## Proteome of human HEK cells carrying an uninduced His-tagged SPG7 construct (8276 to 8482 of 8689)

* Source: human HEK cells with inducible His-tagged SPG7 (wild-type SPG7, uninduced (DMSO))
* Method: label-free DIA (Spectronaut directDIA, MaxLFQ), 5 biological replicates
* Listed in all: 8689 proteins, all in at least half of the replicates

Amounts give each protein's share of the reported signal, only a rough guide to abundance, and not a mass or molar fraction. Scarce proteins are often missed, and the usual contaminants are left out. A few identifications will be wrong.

8276. WD repeat-containing protein 17 (WDR17); 0.81 ppm
8277. Hippocalcin-like protein 4 (HPCAL4); 0.81 ppm, found in 4 of 5
8278. Armadillo repeat-containing X-linked protein 4 (ARMCX4); 0.81 ppm
8279. Arf-GAP with dual PH domain-containing protein 1 (ADAP1); 0.81 ppm
8280. Homeodomain-interacting protein kinase 2 (HIPK2); 0.81 ppm
8281. Nuclear receptor ROR-alpha (RORA); 0.81 ppm
8282. Proteasome subunit beta type-10 (PSMB10); 0.81 ppm
8283. Mitochondrial import inner membrane translocase subunit Tim10 B (TIMM10B); 0.81 ppm
8284. Breast cancer anti-estrogen resistance protein 3 (BCAR3); 0.81 ppm
8285. tRNA wybutosine-synthesizing protein 2 homolog (TRMT12); 0.79 ppm
8286. Zinc finger protein 468 (ZNF468); 0.79 ppm
8287. Solute carrier family 35 member F5 (SLC35F5); 0.79 ppm
8288. Transcription factor E3 (TFE3); 0.79 ppm
8289. Semaphorin-4G (SEMA4G); 0.79 ppm
8290. Rho GTPase-activating protein 23 (ARHGAP23); 0.79 ppm
8291. Protein FAM222B (FAM222B); 0.79 ppm, found in 4 of 5
8292. Zinc finger and SCAN domain-containing protein 31 (ZSCAN31); 0.79 ppm
8293. Serine protease HTRA1 (HTRA1); 0.79 ppm
8294. Transmembrane protein 101 (TMEM101); 0.79 ppm
8295. Rho GTPase-activating protein 31 (ARHGAP31); 0.79 ppm
8296. Membrane-associated phosphatidylinositol transfer protein 1 (PITPNM1); 0.79 ppm, found in 4 of 5
8297. Transcription factor E2F2 (E2F2); 0.78 ppm
8298. Arf-GAP with SH3 domain, ANK repeat and PH domain-containing protein 3 (ASAP3); 0.78 ppm, found in 4 of 5
8299. Ankyrin repeat domain-containing protein SOWAHB (SOWAHB); 0.78 ppm
8300. Cytidine and dCMP deaminase domain-containing protein 1 (CDADC1); 0.78 ppm, found in 4 of 5
8301. Phosphatidylinositol 4,5-bisphosphate 3-kinase catalytic subunit delta isoform (PIK3CD); 0.78 ppm
8302. Zinc finger protein 707 (ZNF707); 0.78 ppm
8303. AN1-type zinc finger protein 1 (ZFAND1); 0.78 ppm
8304. Rho-related GTP-binding protein RhoN (RND2); 0.78 ppm
8305. Serine/threonine-protein kinase LATS2 (LATS2); 0.77 ppm
8306. Ubiquitin thioesterase OTUB2 (OTUB2); 0.77 ppm, found in 4 of 5
8307. F-box only protein 41 (FBXO41); 0.77 ppm
8308. Nuclear receptor-interacting protein 1 (NRIP1); 0.77 ppm
8309. Meiosis-specific nuclear structural protein 1 (MNS1); 0.76 ppm
8310. Synapsin-1 (SYN1); 0.76 ppm
8311. Zinc finger protein 28 homolog (ZFP28); 0.76 ppm, found in 4 of 5
8312. Ras-associating and dilute domain-containing protein (RADIL); 0.76 ppm
8313. C-Jun-amino-terminal kinase-interacting protein 2 (MAPK8IP2); 0.76 ppm, found in 4 of 5
8314. Fibroblast growth factor receptor 4 (FGFR4); 0.75 ppm
8315. Uridine phosphorylase 1 (UPP1); 0.75 ppm
8316. Zinc finger protein 548 (ZNF548); 0.75 ppm
8317. 24-hydroxycholesterol 7-alpha-hydroxylase (CYP39A1); 0.75 ppm
8318. Probable D-lactate dehydrogenase, mitochondrial (LDHD); 0.75 ppm, found in 4 of 5
8319. Huntingtin-interacting protein K (HYPK); 0.75 ppm
8320. Calmodulin-binding transcription activator 2 (CAMTA2); 0.75 ppm
8321. AP-4 complex accessory subunit Tepsin (TEPSIN); 0.75 ppm
8322. Jerky protein homolog-like (JRKL); 0.75 ppm
8323. Regulator of G-protein signaling 19 (RGS19); 0.75 ppm
8324. Tubulin-specific chaperone C (TBCC); 0.74 ppm
8325. Putative Polycomb group protein ASXL3 (ASXL3); 0.74 ppm
8326. LIM/homeobox protein Lhx3 (LHX3); 0.74 ppm
8327. Mitogen-activated protein kinase kinase kinase 15 (MAP3K15); 0.74 ppm
8328. Galactose-1-phosphate uridylyltransferase (GALT); 0.74 ppm
8329. Rho guanine nucleotide exchange factor 10-like protein (ARHGEF10L); 0.74 ppm
8330. RILP-like protein 2 (RILPL2); 0.73 ppm, found in 4 of 5
8331. Protein AF-17 (MLLT6); 0.73 ppm
8332. Solute carrier family 2, facilitated glucose transporter member 12 (SLC2A12); 0.73 ppm
8333. T-box transcription factor TBX1 (TBX1); 0.73 ppm
8334. Zinc finger protein 354B (ZNF354B); 0.73 ppm
8335. Zinc finger protein 449 (ZNF449); 0.73 ppm, found in 3 of 5
8336. Phosphatidylinositol 4-phosphate 5-kinase type-1 gamma (PIP5K1C); 0.73 ppm, found in 4 of 5
8337. Serine/threonine-protein kinase pim-2 (PIM2); 0.73 ppm
8338. Meiotic nuclear division protein 1 homolog (MND1); 0.72 ppm, found in 3 of 5
8339. Serine/threonine-protein kinase ICK (CILK1); 0.72 ppm
8340. Hormonally up-regulated neu tumor-associated kinase (HUNK); 0.72 ppm
8341. Krueppel-like factor 13 (KLF13); 0.72 ppm
8342. Zinc finger protein 416 (ZNF416); 0.71 ppm
8343. Histone H4 transcription factor (HINFP); 0.71 ppm
8344. Sodium/potassium-transporting ATPase subunit beta-2 (ATP1B2); 0.71 ppm, found in 4 of 5
8345. Semaphorin-7A (SEMA7A); 0.71 ppm
8346. Pleckstrin homology domain-containing family M member 1 (PLEKHM1); 0.71 ppm
8347. Zinc finger protein 398 (ZNF398); 0.71 ppm
8348. Low-density lipoprotein receptor-related protein 1B (LRP1B); 0.7 ppm
8349. Zinc finger protein 670 (ZNF670); 0.7 ppm
8350. Ubiquitin-like protein ISG15 (ISG15); 0.7 ppm, found in 4 of 5
8351. Protein Wnt-5b (WNT5B); 0.7 ppm
8352. Zinc finger protein 34 (ZNF34); 0.7 ppm
8353. Zinc finger protein 565 (ZNF565); 0.7 ppm
8354. Protein strawberry notch homolog 2 (SBNO2); 0.7 ppm
8355. Zinc finger and BTB domain-containing protein 38 (ZBTB38); 0.7 ppm
8356. Protein DBF4 homolog B (DBF4B); 0.7 ppm
8357. Retinol dehydrogenase 10 (RDH10); 0.7 ppm, found in 4 of 5
8358. Transcription factor Sp1 (SP1); 0.7 ppm
8359. Galactoside alpha-(1,2)-fucosyltransferase 1 (FUT1); 0.7 ppm, found in 4 of 5
8360. Syntenin-2 (SDCBP2); 0.7 ppm, found in 4 of 5
8361. Microtubule-associated protein 6 (MAP6); 0.7 ppm
8362. Complement receptor type 2 (CR2); 0.7 ppm, found in 4 of 5
8363. Zinc finger protein 37 homolog (ZFP37); 0.69 ppm
8364. Ski-like protein (SKIL); 0.69 ppm
8365. Ataxin-7-like protein 3 (ATXN7L3); 0.69 ppm
8366. Serine/threonine-protein kinase Kist (UHMK1); 0.69 ppm
8367. Protein SLX4IP (SLX4IP); 0.68 ppm, found in 4 of 5
8368. Ankyrin repeat domain-containing protein 36C (ANKRD36C); 0.68 ppm
8369. Mirror-image polydactyly gene 1 protein (MIPOL1); 0.68 ppm
8370. SET-binding protein (SETBP1); 0.68 ppm
8371. Zinc finger protein 623 (ZNF623); 0.68 ppm
8372. Dual specificity testis-specific protein kinase 1 (TESK1); 0.68 ppm
8373. Ribosomal protein S6 kinase alpha-6 (RPS6KA6); 0.68 ppm, found in 4 of 5
8374. Max-binding protein MNT (MNT); 0.68 ppm
8375. Cytochrome c oxidase subunit 6C (COX6C); 0.68 ppm
8376. Amphoterin-induced protein 1 (AMIGO1); 0.68 ppm, found in 4 of 5
8377. FERM domain-containing protein 5 (FRMD5); 0.67 ppm
8378. Plasma membrane calcium-transporting ATPase 3 (ATP2B3); 0.67 ppm, found in 4 of 5
8379. BBSome complex assembly protein BBS10 (BBS10); 0.67 ppm
8380. Latent-transforming growth factor beta-binding protein 3 (LTBP3); 0.67 ppm
8381. DNA cross-link repair 1A protein (DCLRE1A); 0.67 ppm
8382. Filamin-A-interacting protein 1 (FILIP1); 0.67 ppm
8383. Ras-specific guanine nucleotide-releasing factor RalGPS1 (RALGPS1); 0.67 ppm
8384. Zinc finger protein 594 (ZNF594); 0.67 ppm
8385. Krueppel-like factor 16 (KLF16); 0.67 ppm
8386. Protein AF-10 (MLLT10); 0.67 ppm
8387. CLOCK-interacting pacemaker (CIPC); 0.66 ppm
8388. Archaemetzincin-2 (AMZ2); 0.66 ppm
8389. Phosphatidylinositol 3,4,5-trisphosphate-dependent Rac exchanger 2 protein (PREX2); 0.66 ppm
8390. Delta(14)-sterol reductase TM7SF2 (TM7SF2); 0.66 ppm, found in 4 of 5
8391. UDP-GalNAc:beta-1,3-N-acetylgalactosaminyltransferase 1 (B3GALNT1); 0.66 ppm
8392. Adhesion G protein-coupled receptor A3 (ADGRA3); 0.66 ppm, found in 4 of 5
8393. Tissue factor (F3); 0.66 ppm
8394. CNK3/IPCEF1 fusion protein (CNK3/IPCEF1); 0.66 ppm
8395. Neurotrypsin (PRSS12); 0.66 ppm
8396. Potassium voltage-gated channel subfamily A member 3 (KCNA3); 0.66 ppm
8397. Zinc finger and BTB domain-containing protein 26 (ZBTB26); 0.65 ppm
8398. Glutathione hydrolase 1 proenzyme (GGT1); 0.65 ppm
8399. Coiled-coil domain-containing protein 142 (CCDC142); 0.65 ppm
8400. Mediator of RNA polymerase II transcription subunit 6 (MED6); 0.65 ppm
8401. Transcription factor AP-2 gamma (TFAP2C); 0.65 ppm, found in 4 of 5
8402. Integrin alpha-8 (ITGA8); 0.65 ppm
8403. Protein tyrosine phosphatase domain-containing protein 1 (PTPDC1); 0.64 ppm
8404. Dapper homolog 1 (DACT1); 0.64 ppm
8405. Intraflagellar transport protein 80 homolog (IFT80); 0.64 ppm, found in 3 of 5
8406. Zinc finger protein ZFPM1 (ZFPM1); 0.64 ppm
8407. Trans-acting T-cell-specific transcription factor GATA-3 (GATA3); 0.64 ppm
8408. Transmembrane channel-like protein 7 (TMC7); 0.64 ppm
8409. Vang-like protein 2 (VANGL2); 0.64 ppm
8410. Mitochondrial adenyl nucleotide antiporter SLC25A23 (SLC25A23); 0.64 ppm
8411. NXPE family member 3 (NXPE3); 0.63 ppm, found in 4 of 5
8412. 2-phosphoxylose phosphatase 1 (PXYLP1); 0.63 ppm, found in 4 of 5
8413. RING finger protein 37 (UBOX5); 0.63 ppm
8414. Protein C3orf33 (C3orf33); 0.63 ppm
8415. Zinc finger protein 256 (ZNF256); 0.63 ppm
8416. High affinity cGMP-specific 3',5'-cyclic phosphodiesterase 9A (PDE9A); 0.63 ppm
8417. F-box only protein 25 (FBXO25); 0.63 ppm, found in 4 of 5
8418. Plexin-D1 (PLXND1); 0.63 ppm
8419. Ephrin type-B receptor 3 (EPHB3); 0.63 ppm, found in 3 of 5
8420. Haloacid dehalogenase-like hydrolase domain-containing protein 3 (HDHD3); 0.63 ppm
8421. Testis-expressed protein 9 (TEX9); 0.62 ppm
8422. Bone morphogenetic protein 8B (BMP8B/BMP8A); 0.62 ppm, found in 4 of 5
8423. Zinc finger protein 792 (ZNF792); 0.62 ppm
8424. Ankyrin repeat domain-containing protein 13B (ANKRD13B); 0.62 ppm
8425. Calcium-dependent secretion activator 1 (CADPS); 0.62 ppm, found in 4 of 5
8426. Zinc finger protein 133 (ZNF133); 0.62 ppm
8427. High affinity cAMP-specific and IBMX-insensitive 3',5'-cyclic phosphodiesterase 8B (PDE8B); 0.62 ppm, found in 4 of 5
8428. Coiled-coil domain-containing protein 181 (CCDC181); 0.62 ppm
8429. Hairy/enhancer-of-split related with YRPW motif-like protein (HEYL); 0.61 ppm
8430. Ubiquitin carboxyl-terminal hydrolase 45 (USP45); 0.61 ppm
8431. Lysine-specific demethylase 6B (KDM6B); 0.61 ppm
8432. Rap1 GTPase-activating protein 1 (RAP1GAP); 0.61 ppm
8433. Zinc finger protein 223 (ZNF223); 0.61 ppm, found in 4 of 5
8434. NAC-alpha domain-containing protein 1 (NACAD); 0.61 ppm
8435. Zinc finger protein 185 (ZNF185); 0.61 ppm
8436. Serine/threonine-protein kinase MRCK gamma (CDC42BPG); 0.61 ppm
8437. Bone morphogenetic protein 6 (BMP6); 0.61 ppm, found in 4 of 5
8438. TBC1 domain family member 14 (TBC1D14); 0.61 ppm
8439. Small G protein signaling modulator 2 (SGSM2); 0.61 ppm
8440. Ubiquitin carboxyl-terminal hydrolase 43 (USP43); 0.61 ppm, found in 4 of 5
8441. WD repeat-containing protein 5B (WDR5B); 0.61 ppm
8442. NADH dehydrogenase [ubiquinone] 1 alpha subcomplex subunit 2 (NDUFA2); 0.6 ppm
8443. IQ domain-containing protein C (IQCC); 0.6 ppm
8444. Protein jagged-1 (JAG1); 0.6 ppm
8445. Gamma-interferon-inducible protein 16 (IFI16); 0.6 ppm
8446. Proprotein convertase subtilisin/kexin type 7 (PCSK7); 0.6 ppm, found in 3 of 5
8447. Peroxisomal membrane protein 11A (PEX11A); 0.6 ppm
8448. Ectonucleoside triphosphate diphosphohydrolase 7 (ENTPD7); 0.59 ppm
8449. Zinc finger and SCAN domain-containing protein 32 (ZSCAN32); 0.59 ppm
8450. CUB domain-containing protein 1 (CDCP1); 0.59 ppm
8451. Zinc finger protein 624 (ZNF624); 0.59 ppm
8452. Friend leukemia integration 1 transcription factor (FLI1); 0.59 ppm
8453. Dual specificity tyrosine-phosphorylation-regulated kinase 2 (DYRK2); 0.59 ppm
8454. Zinc finger protein 550 (ZNF550); 0.59 ppm
8455. Kinesin-like protein KIF3C (KIF3C); 0.59 ppm
8456. Transcription termination factor 2, mitochondrial (MTERF2); 0.58 ppm
8457. Zinc finger protein 28 (ZNF28); 0.58 ppm
8458. Zinc finger protein 710 (ZNF710); 0.58 ppm
8459. Katanin p60 ATPase-containing subunit A-like 2 (KATNAL2); 0.58 ppm
8460. A-kinase anchor protein 7 isoform gamma (AKAP7); 0.58 ppm, found in 4 of 5
8461. Neuron navigator 2 (NAV2); 0.58 ppm
8462. Serine/threonine-protein kinase 36 (STK36); 0.58 ppm
8463. Guanylate-binding protein 2 (GBP2); 0.58 ppm
8464. Caspase recruitment domain-containing protein 6 (CARD6); 0.58 ppm
8465. WD repeat domain phosphoinositide-interacting protein 3 (WDR45B); 0.58 ppm
8466. Trophoblast glycoprotein (TPBG); 0.58 ppm
8467. Ectonucleoside triphosphate diphosphohydrolase 4 (ENTPD4); 0.57 ppm
8468. Small EDRK-rich factor 2 (SERF2); 0.57 ppm
8469. Ubiquitin carboxyl-terminal hydrolase 35 (USP35); 0.57 ppm
8470. ABC-type oligopeptide transporter ABCB9 (ABCB9); 0.57 ppm
8471. Zinc finger protein 653 (ZNF653); 0.57 ppm
8472. GTP-binding protein Rit1 (RIT1); 0.57 ppm, found in 4 of 5
8473. Tyrosine-protein kinase JAK2 (JAK2); 0.57 ppm
8474. V-type proton ATPase 116 kDa subunit a 3 (TCIRG1); 0.56 ppm
8475. Potassium voltage-gated channel subfamily B member 2 (KCNB2); 0.56 ppm
8476. Ecto-NOX disulfide-thiol exchanger 2 (ENOX2); 0.56 ppm, found in 4 of 5
8477. Putative nuclease HARBI1 (HARBI1); 0.56 ppm
8478. Regulating synaptic membrane exocytosis protein 3 (RIMS3); 0.56 ppm, found in 3 of 5
8479. Zinc finger protein with KRAB and SCAN domains 2 (ZKSCAN2); 0.55 ppm
8480. Coiled-coil domain-containing protein 69 (CCDC69); 0.55 ppm
8481. Cyclin-L1 (CCNL1); 0.55 ppm
8482. Kelch-like protein 25 (KLHL25); 0.55 ppm